## ARHGEF17, DH domain-containing protein, Cavia porcellus

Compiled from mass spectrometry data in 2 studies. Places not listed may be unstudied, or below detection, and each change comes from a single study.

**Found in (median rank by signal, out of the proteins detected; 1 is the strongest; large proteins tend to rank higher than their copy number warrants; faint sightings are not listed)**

- choroid  #2200 of 6700 (1 study)
- sclera  #3500 of 6100 (1 study)

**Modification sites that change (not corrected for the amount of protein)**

- S257 phosphorylation (XP_013000722.1): left ventricle free wall of guinea pig hearts | aortic constriction plus isoproterenol heart failure vs sham control | 1.4-fold higher (n=4)
- S98 phosphorylation (XP_013000722.1): left ventricle free wall of guinea pig hearts | aortic constriction plus isoproterenol heart failure vs sham control | 1.4-fold higher (n=4)